Title: Protein content of the hippocampus of 7-month-old mouse offspring whose mothers ate a control diet during lactation [1-296 of 3261]

C57BL/6J females were mated with THY-Tau22 males and fed a standard control diet while nursing. Their offspring were weaned onto standard chow and the hippocampus was collected at 7 months of age. The material is whole hippocampal tissue from wild-type male and female offspring and serves as the control for a maternal high-fat diet comparison.

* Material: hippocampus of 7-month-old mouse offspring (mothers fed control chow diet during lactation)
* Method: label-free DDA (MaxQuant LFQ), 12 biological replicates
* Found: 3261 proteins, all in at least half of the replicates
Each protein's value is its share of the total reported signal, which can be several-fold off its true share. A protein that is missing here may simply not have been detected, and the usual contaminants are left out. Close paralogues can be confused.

Actin, cytoplasmic 2 (Actg1): 1.9%; Glyceraldehyde-3-phosphate dehydrogenase (Gapdh): 1.7%; Tubulin alpha-1A chain (Tuba1a): 1.3%; Myelin proteolipid protein (Plp1): 1.2%; Tubulin beta-2A chain (Tubb2a): 1.2%; Tubulin beta-4B chain (Tubb4b): 1%; Actin, cytoplasmic 1 (Actb): 1%; Myelin basic protein (Mbp): 0.96%; Sodium/potassium-transporting ATPase subunit alpha-3 (Atp1a3): 0.82%; 14-3-3 protein zeta/delta (Ywhaz): 0.75%; Peptidyl-prolyl cis-trans isomerase A (Ppia): 0.66%; Sodium/potassium-transporting ATPase subunit beta-1 (Atp1b1): 0.64%; Triosephosphate isomerase (Tpi1): 0.63%; ATP synthase F(1) complex catalytic subunit beta, mitochondrial (Atp5f1b): 0.63%; Creatine kinase B-type (Ckb): 0.62%.
Fructose-bisphosphate aldolase A (Aldoa): 0.58%; Calcium/calmodulin-dependent protein kinase type II subunit alpha (Camk2a): 0.57%; Dihydropyrimidinase-related protein 2 (Dpysl2): 0.56%; Histone H2B type 1-C/E/G (H2bc4/H2bc14/H2bc9/…): 0.55%; Tubulin alpha-1B chain (Tuba1b): 0.54%; Histone H2A type 1-F (Hist1h2af/Hist1h2ap/Hist1h2ao/…): 0.49%; Thy-1 membrane glycoprotein (Thy1): 0.49%; 2',3'-cyclic-nucleotide 3'-phosphodiesterase (Cnp): 0.49%; Malate dehydrogenase, mitochondrial (Mdh2): 0.49%; ATP synthase F(1) complex subunit alpha, mitochondrial (Atp5f1a): 0.49%; Pyruvate kinase PKM (Pkm): 0.47%; Guanine nucleotide-binding protein G(o) subunit alpha (Gnao1): 0.46%; Malate dehydrogenase, cytoplasmic (Mdh1): 0.43%; Solute carrier family 25 member 3 (Slc25a3): 0.43%; Thymosin beta-4 (Tmsb4x): 0.42%.
Calmodulin-3 (Calm3/Calm2/Calm1): 0.42%; Excitatory amino acid transporter 2 (Slc1a2): 0.4%; Tubulin alpha-4A chain (Tuba4a): 0.39%; V-type proton ATPase subunit B, brain isoform (Atp6v1b2): 0.38%; Heat shock cognate 71 kDa protein (Hspa8): 0.36%; ADP/ATP translocase 1 (Slc25a4): 0.36%; Protein phosphatase 3 catalytic subunit alpha (Ppp3ca): 0.36%; Alpha-enolase (Eno1): 0.36%; Complexin-2 (Cplx2): 0.36%; Synapsin-2 (Syn2): 0.35%; Ras-related protein Rab-3A (Rab3a): 0.35%; Elongation factor 1-alpha 1 (Eef1a1): 0.35%; Ubiquitin carboxyl-terminal hydrolase isozyme L1 (Uchl1): 0.33%; Phosphatidylethanolamine-binding protein 1 (Pebp1): 0.33%; Glucose-6-phosphate isomerase (Gpi): 0.32%.
Glutamine synthetase (Glul): 0.31%; Aspartate aminotransferase, mitochondrial (Got2): 0.31%; Syntaxin-binding protein 1 (Stxbp1): 0.3%; Phosphoglycerate mutase 1 (Pgam1): 0.29%; Synapsin-1 (Syn1): 0.29%; Cofilin-1 (Cfl1): 0.29%; Tubulin beta-6 chain (Tubb6): 0.28%; Tubulin beta-5 chain (Tubb5): 0.27%; Dynamin-1 (Dnm1): 0.27%; Heat shock protein HSP 90-beta (Hsp90ab1): 0.27%; Albumin (Alb): 0.27%; Aconitate hydratase, mitochondrial (Aco2): 0.26%; 14-3-3 protein gamma (Ywhag): 0.26%; Ras-related protein Rab-6B (Rab6b): 0.26%; Guanine nucleotide-binding protein G(I)/G(S)/G(T) subunit beta-1 (Gnb1): 0.25%.
Non-selective voltage-gated ion channel VDAC1 (Vdac1): 0.25%; Synaptophysin (Syp): 0.25%; Gamma-enolase (Eno2): 0.24%; Phosphoglycerate kinase 1 (Pgk1): 0.24%; Citrate synthase, mitochondrial (Cs): 0.24%; Cytochrome c oxidase subunit 2 (Mtco2): 0.24%; Clathrin heavy chain 1 (Cltc): 0.24%; L-lactate dehydrogenase B chain (Ldhb): 0.24%; Vesicle-fusing ATPase (Nsf): 0.24%; Cytochrome c oxidase subunit 6A1, mitochondrial (Cox6a1): 0.24%; Nucleoside diphosphate kinase B (Nme2): 0.24%; 14-3-3 protein epsilon (Ywhae): 0.23%; Creatine kinase U-type, mitochondrial (Ckmt1): 0.23%; V-type proton ATPase catalytic subunit A (Atp6v1a): 0.23%; Tubulin beta-4A chain (Tubb4a): 0.23%.
Vesicle-associated membrane protein 2 (Vamp2): 0.22%; Neuromodulin (Gap43): 0.22%; ADP-ribosylation factor 3 (Arf3): 0.22%; Acyl-CoA-binding protein (Dbi): 0.21%; Beta-synuclein (Sncb): 0.21%; Synaptotagmin-1 (Syt1): 0.21%; ATP synthase F(0) complex subunit 8 (Mtatp8): 0.21%; Cytochrome c oxidase subunit 6C (Cox6c): 0.21%; Lysosomal-trafficking regulator (Lyst): 0.21%, detected in 10 of 12; Brain acid soluble protein 1 (Basp1): 0.21%; Syntaxin-1B (Stx1b): 0.2%; Neuronal membrane glycoprotein M6-a (Gpm6a): 0.2%; Histone H4 (H4c1): 0.2%; Cytochrome c oxidase subunit 6B1 (Cox6b1): 0.2%; Peptidyl-prolyl cis-trans isomerase FKBP1A (Fkbp1a): 0.2%.
Tubulin beta-3 chain (Tubb3): 0.2%; Ketimine reductase mu-crystallin (Crym): 0.19%; Isocitrate dehydrogenase [NAD] subunit alpha, mitochondrial (Idh3a): 0.19%; L-lactate dehydrogenase A chain (Ldha): 0.19%; Glutathione S-transferase P 1 (Gstp1/Gstp2): 0.19%; Pyruvate dehydrogenase E1 component subunit beta, mitochondrial (Pdhb): 0.19%; Peroxiredoxin-5, mitochondrial (Prdx5): 0.19%; Guanine nucleotide-binding protein G(I)/G(S)/G(T) subunit beta-2 (Gnb2): 0.19%; Excitatory amino acid transporter 1 (Slc1a3): 0.19%; Alpha-synuclein (Snca): 0.18%; Calcium/calmodulin-dependent protein kinase type II subunit beta (Camk2b): 0.18%; Exportin-2 (Cse1l): 0.18%; Pyruvate dehydrogenase E1 component subunit alpha, somatic form, mitochondrial (Pdha1): 0.18%; Aspartate aminotransferase, cytoplasmic (Got1): 0.18%; Macrophage migration inhibitory factor (Mif): 0.18%.
Sodium/potassium-transporting ATPase subunit alpha-1 (Atp1a1): 0.18%; Superoxide dismutase [Cu-Zn] (Sod1): 0.17%; ATP synthase peripheral stalk subunit d, mitochondrial (Atp5pd): 0.17%; Serine/threonine-protein phosphatase 2A 65 kDa regulatory subunit A alpha isoform (Ppp2r1a): 0.17%; Cytochrome c oxidase subunit 5A, mitochondrial (Cox5a): 0.17%; Synaptosomal-associated protein 25 (Snap25): 0.17%; Hexokinase-1 (Hk1): 0.17%; Myelin-oligodendrocyte glycoprotein (Mog): 0.16%; ATP synthase peripheral stalk subunit OSCP, mitochondrial (Atp5po): 0.16%; Spectrin alpha chain, non-erythrocytic 1 (Sptan1): 0.16%; Neuron-specific calcium-binding protein hippocalcin (Hpca): 0.16%; Cytochrome b-c1 complex subunit 1, mitochondrial (Uqcrc1): 0.16%; V-type proton ATPase subunit d 1 (Atp6v0d1): 0.16%; Dihydrolipoyllysine-residue acetyltransferase component of pyruvate dehydrogenase complex, mitochondrial (Dlat): 0.15%; Peroxiredoxin-1 (Prdx1): 0.15%.
Cytochrome c oxidase subunit 4 isoform 1, mitochondrial (Cox4i1): 0.15%; Actin-related protein 2/3 complex subunit 1A (Arpc1a): 0.15%; Sodium/potassium-transporting ATPase subunit beta-2 (Atp1b2): 0.15%; Carbonic anhydrase 2 (Ca2): 0.15%; Dynein light chain 2, cytoplasmic (Dynll2): 0.15%; Rab GDP dissociation inhibitor alpha (Gdi1): 0.15%; Band 4.1-like protein 2 (Epb41l2): 0.15%; Protein kinase C and casein kinase substrate in neurons protein 1 (Pacsin1): 0.15%; 14-3-3 protein eta (Ywhah): 0.14%; Fructose-bisphosphate aldolase C (Aldoc): 0.14%; Glutathione S-transferase Mu 1 (Gstm1): 0.14%; Peroxiredoxin-6 (Prdx6): 0.14%; Profilin-1 (Pfn1): 0.14%; AP-2 complex subunit mu (Ap2m1): 0.14%; Beta-soluble NSF attachment protein (Napb): 0.14%.
Septin-7 (Septin7): 0.14%; Profilin-2 (Pfn2): 0.14%; V-type proton ATPase subunit E 1 (Atp6v1e1): 0.14%; Neurofilament light polypeptide (Nefl): 0.14%; V-type proton ATPase 116 kDa subunit a 1 (Atp6v0a1): 0.13%; Dihydropyrimidinase-related protein 1 (Crmp1): 0.13%; ADP/ATP translocase 2 (Slc25a5): 0.13%; Cytochrome c oxidase subunit NDUFA4 (Ndufa4): 0.13%; Elongation factor 1-alpha 2 (Eef1a2): 0.13%; Heat shock protein HSP 90-alpha (Hsp90aa1): 0.13%; Rho GDP-dissociation inhibitor 1 (Arhgdia): 0.13%; V-type proton ATPase subunit G 2 (Atp6v1g2): 0.12%; Ras-related C3 botulinum toxin substrate 1 (Rac1): 0.12%; Sodium/potassium-transporting ATPase subunit alpha-2 (Atp1a2): 0.12%; Glutamate dehydrogenase 1, mitochondrial (Glud1): 0.12%.
Superoxide dismutase [Mn], mitochondrial (Sod2): 0.12%; Contactin-1 (Cntn1): 0.12%; Glial fibrillary acidic protein (Gfap): 0.12%; Actin-related protein 2 (Actr2): 0.12%; Microtubule-associated protein tau (Mapt): 0.12%; 4-aminobutyrate aminotransferase, mitochondrial (Abat): 0.12%; Neurochondrin (Ncdn): 0.12%; Calcineurin subunit B type 1 (Ppp3r1): 0.12%; ATP synthase F(0) complex subunit f, mitochondrial (Atp5mf): 0.12%; F-actin-capping protein subunit alpha-2 (Capza2): 0.12%; Plasma membrane calcium-transporting ATPase 1 (Atp2b1): 0.12%; Peroxiredoxin-2 (Prdx2): 0.12%; AP-2 complex subunit alpha-2 (Ap2a2): 0.11%; Tubulin beta-2B chain (Tubb2b): 0.11%, detected in 11 of 12; Neuronal membrane glycoprotein M6-b (Gpm6b): 0.11%.
Cytochrome b-c1 complex subunit 2, mitochondrial (Uqcrc2): 0.11%; Acetyl-CoA acetyltransferase, mitochondrial (Acat1): 0.11%; Neuroplastin (Nptn): 0.11%; Neurofilament medium polypeptide (Nefm): 0.11%; Actin-related protein 3 (Actr3): 0.11%; Spectrin beta chain, non-erythrocytic 1 (Sptbn1): 0.11%; 60 kDa heat shock protein, mitochondrial (Hspd1): 0.11%; Electrogenic aspartate/glutamate antiporter SLC25A12, mitochondrial (Slc25a12): 0.11%; Sodium- and chloride-dependent GABA transporter 1 (Slc6a1): 0.11%; Non-selective voltage-gated ion channel VDAC2 (Vdac2): 0.11%; AP-2 complex subunit beta (Ap2b1): 0.11%; Ras-related protein Rab-1A (Rab1a): 0.11%; Synaptogyrin-3 (Syngr3): 0.11%; Mitogen-activated protein kinase 1 (Mapk1): 0.11%; 10 kDa heat shock protein, mitochondrial (Hspe1): 0.11%.
CD81 antigen (Cd81): 0.11%; Visinin-like protein 1 (Vsnl1): 0.11%; RIKEN cDNA 2900026A02 gene (2900026A02Rik): 0.1%; Histone H1.4 (H1-4): 0.1%; Cytochrome c1, heme protein, mitochondrial (Cyc1): 0.1%; Microtubule-associated protein 1A (Map1a): 0.1%; S-adenosylhomocysteine hydrolase-like protein 1 (Ahcyl1): 0.1%; Neurogranin (Nrgn): 0.1%, detected in 9 of 12; Transforming protein RhoA (Rhoa): 0.1%; ATP synthase F(0) complex subunit g, mitochondrial (Atp5mg): 0.1%; SH3 domain-binding glutamic acid-rich-like protein 3 (Sh3bgrl3): 0.1%; Cytochrome c oxidase subunit 7A2, mitochondrial (Cox7a2): 0.1%; Microtubule-associated protein 2 (Map2): 0.099%; Protein kinase C gamma type (Prkcg): 0.099%; Actin-related protein 2/3 complex subunit 4 (Arpc4): 0.098%.
ATP synthase peripheral stalk subunit F6, mitochondrial (Atp5pf): 0.098%; Parkinson disease protein 7 homolog (Park7): 0.098%; Tenascin-R (Tnr): 0.097%; Vesicular glutamate transporter 1 (Slc17a7): 0.097%; Neural cell adhesion molecule 1 (Ncam1): 0.096%; Endophilin-A1 (Sh3gl2): 0.096%; 14-3-3 protein beta/alpha (Ywhab): 0.096%; 14-3-3 protein theta (Ywhaq): 0.096%; Isocitrate dehydrogenase (Idh3b): 0.095%; Isocitrate dehydrogenase [NAD] subunit gamma 1, mitochondrial (Idh3g): 0.095%; Copine-6 (Cpne6): 0.095%; Dual specificity mitogen-activated protein kinase kinase 1 (Map2k1): 0.095%; Alpha-internexin (Ina): 0.095%; Adenosine 5'-monophosphoramidase HINT1 (Hint1): 0.093%; Actin-related protein 2/3 complex subunit 3 (Arpc3): 0.093%.
Tubulin polymerization-promoting protein (Tppp): 0.093%; Cytochrome b-c1 complex subunit 6, mitochondrial (Uqcrh): 0.093%; Succinate--CoA ligase [ADP/GDP-forming] subunit alpha, mitochondrial (Suclg1): 0.093%; Ubiquitin-like modifier-activating enzyme 1 (Uba1): 0.092%; ATP synthase peripheral stalk subunit b, mitochondrial (Atp5pb): 0.091%; Dihydrolipoyl dehydrogenase, mitochondrial (Dld): 0.091%; Exopolyphosphatase PRUNE1 (Prune1): 0.09%; Non-selective voltage-gated ion channel VDAC3 (Vdac3): 0.089%; Glycerol-3-phosphate dehydrogenase, mitochondrial (Gpd2): 0.089%; Protein NDRG2 (Ndrg2): 0.088%; Septin (Gm49601): 0.088%; CaM kinase-like vesicle-associated protein (Camkv): 0.088%; Heat shock 70 kDa protein 4 (Hspa4): 0.087%; CDGSH iron-sulfur domain-containing protein 1 (Cisd1): 0.087%; Transitional endoplasmic reticulum ATPase (Vcp): 0.087%.
ATP synthase F(0) complex subunit e, mitochondrial (Atp5me): 0.086%; Clathrin coat assembly protein AP180 (Snap91): 0.086%; Glycogen phosphorylase, brain form (Pygb): 0.086%; NADH-ubiquinone oxidoreductase 75 kDa subunit, mitochondrial (Ndufs1): 0.085%; Fascin (Fscn1): 0.085%; DnaJ homolog subfamily C member 5 (Dnajc5): 0.084%; Cytochrome b-c1 complex subunit Rieske, mitochondrial (Uqcrfs1): 0.084%; High mobility group protein B1 (Hmgb1): 0.084%; Adenylate kinase isoenzyme 1 (Ak1): 0.083%; Cytochrome c oxidase subunit 7C, mitochondrial (Cox7c): 0.083%; Succinate-semialdehyde dehydrogenase, mitochondrial (Aldh5a1): 0.083%; Dihydropteridine reductase (Qdpr): 0.082%; Dihydrolipoyllysine-residue succinyltransferase component of 2-oxoglutarate dehydrogenase complex, mitochondrial (Dlst): 0.081%; Cytosolic acyl coenzyme A thioester hydrolase (Acot7): 0.08%; Adenylyl cyclase-associated protein 1 (Cap1): 0.08%.
Tropomyosin 3, gamma (Tpm3): 0.08%; WD repeat-containing protein 1 (Wdr1): 0.079%; Ubiquitin thioesterase OTUB1 (Otub1): 0.079%; ATP-dependent 6-phosphofructokinase, muscle type (Pfkm): 0.079%; Elongation factor Tu, mitochondrial (Tufm): 0.079%; Brevican core protein (Bcan): 0.078%; NADH dehydrogenase [ubiquinone] 1 alpha subcomplex subunit 8 (Ndufa8): 0.078%; Alpha-adducin (Add1): 0.078%; Rho-related GTP-binding protein RhoB (Rhob): 0.078%; Neurofascin (Nfasc): 0.078%; Dynamin-2 (Dnm2): 0.076%; Sarcoplasmic/endoplasmic reticulum calcium ATPase 2 (Atp2a2): 0.076%; Transketolase (Tkt): 0.076%; F-actin-capping protein subunit beta (Capzb): 0.076%; CB1 cannabinoid receptor-interacting protein 1 (Cnrip1): 0.076%.
Microtubule-associated protein 6 (Map6): 0.075%; Heterogeneous nuclear ribonucleoproteins A2/B1 (Hnrnpa2b1): 0.074%; Spectrin beta chain (Sptbn2): 0.074%; Tyrosine-protein phosphatase non-receptor type substrate 1 (Sirpa): 0.074%; GTP-binding nuclear protein Ran (Ran): 0.073%; Glutathione S-transferase Mu 5 (Gstm5): 0.073%; Transcription elongation factor A protein-like 3 (Tceal3): 0.073%; Ras-related protein Rab-2A (Rab2a): 0.072%; ATP synthase F(1) complex subunit gamma, mitochondrial (Atp5f1c): 0.072%; Amphiphysin (Amph): 0.072%; Glutamine amidotransferase-like class 1 domain-containing protein 3, mitochondrial (Gatd3): 0.072%; Neuronal-specific septin-3 (Septin3): 0.071%; Mitochondrial glutamate carrier 1 (Slc25a22): 0.071%; Heat shock 70 kDa protein 12A (Hspa12a): 0.071%; Signal-induced proliferation-associated 1-like protein 2 (Sipa1l2): 0.07%, detected in 9 of 12.
Ras-related protein Rab-3C (Rab3c): 0.07%; Guanine nucleotide-binding protein G(I)/G(S)/G(O) subunit gamma-2 (Gng2): 0.07%; Succinate--CoA ligase [ADP-forming] subunit beta, mitochondrial (Sucla2): 0.07%; Synaptogyrin-1 (Syngr1): 0.069%, detected in 9 of 12; Actin-related protein 2/3 complex subunit 2 (Arpc2): 0.069%; Microtubule-associated protein 1 light chain 3 beta (Map1lc3b): 0.068%; Platelet-activating factor acetylhydrolase IB subunit alpha2 (Pafah1b2): 0.068%; V-type proton ATPase subunit H (Atp6v1h): 0.068%; NADH dehydrogenase [ubiquinone] iron-sulfur protein 3, mitochondrial (Ndufs3): 0.068%; Phytanoyl-CoA hydroxylase-interacting protein (Phyhip): 0.068%; Drebrin (Dbn1): 0.068%; Protein-L-isoaspartate(D-aspartate) O-methyltransferase (Pcmt1): 0.067%; Cytochrome c, somatic (Cycs): 0.066%; Coronin-1A (Coro1a): 0.066%; Succinate dehydrogenase [ubiquinone] flavoprotein subunit, mitochondrial (Sdha): 0.066%.
Gamma-soluble NSF attachment protein (Napg): 0.066%; Ubiquitin-conjugating enzyme E2 N (Ube2n): 0.066%; Ras-related protein Rab-14 (Rab14): 0.065%; Heterogeneous nuclear ribonucleoprotein K (Hnrnpk): 0.065%; Guanine nucleotide-binding protein G(I)/G(S)/G(O) subunit gamma-12 (Gng12): 0.065%; Fatty acid-binding protein 5 (Fabp5): 0.065%; Cytochrome b-c1 complex subunit 8 (Uqcrq): 0.065%; NADH dehydrogenase [ubiquinone] flavoprotein 1, mitochondrial (Ndufv1): 0.064%; Myotrophin (Mtpn): 0.064%; ATP-dependent 6-phosphofructokinase, liver type (Pfkl): 0.064%; Prosaposin (Psap): 0.064%.

Cytoskeletal actins and tubulins, glycolytic enzymes and mitochondrial ATP synthase subunits lead the list. Myelin proteins (Plp1, Mbp, Cnp), the neuronal sodium pump subunit Atp1a3, Camk2a and synaptic vesicle proteins such as synapsin-2, Rab3a and complexin-2 reflect the mix of neurons and white matter in the hippocampus. Values are each protein's share of the total label-free intensity, not absolute amounts.